## Cul1 – Cullin homolog 1 in Drosophila melanogaster

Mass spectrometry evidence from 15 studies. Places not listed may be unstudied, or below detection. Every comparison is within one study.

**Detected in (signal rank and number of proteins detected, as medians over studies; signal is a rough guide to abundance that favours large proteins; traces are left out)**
embryo — #480 of 1600 (1 study)
preblastoderm embryo extract — #640 of 2500 (1 study)
testis — #1100 of 5700 (1 study)
S2R+ cells — #1100 of 4200 (1 study)
midgut — #1300 of 2400 (1 study)
head — #2000 of 5300 (3 studies, 1500 to 3700)
prepupa — #3100 of 6900 (1 study)
larva — #2800 of 5100 (2 studies, 2400 to 3200)

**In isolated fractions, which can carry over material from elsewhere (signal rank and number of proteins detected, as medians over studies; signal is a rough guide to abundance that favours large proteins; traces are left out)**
embryo, nucleus — #800 of 3600 (1 study)
S2 cells, lipid droplets — #900 of 4100 (1 study)

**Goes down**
P. entomophila infection (16 h) vs uninfected — dissected guts of adult female Drosophila melanogaster — 1.7-fold (n=5)

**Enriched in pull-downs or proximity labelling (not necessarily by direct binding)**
Nanos-GFP pull-down vs GFP alone — anti-GFP pull-downs from ovaries of transgenic Drosophila melanogaster flies — quantified only in Nanos (n=3)
Vasa-GFP pull-down vs GFP alone — anti-GFP pull-downs from ovaries of transgenic Drosophila melanogaster flies — quantified only in Vasa (n=3)
GFP-Fbxo42 pull-down vs GFP alone — anti-GFP pull-downs from ovaries of Drosophila melanogaster expressing GFP-tagged proteins — 17000-fold (n=2)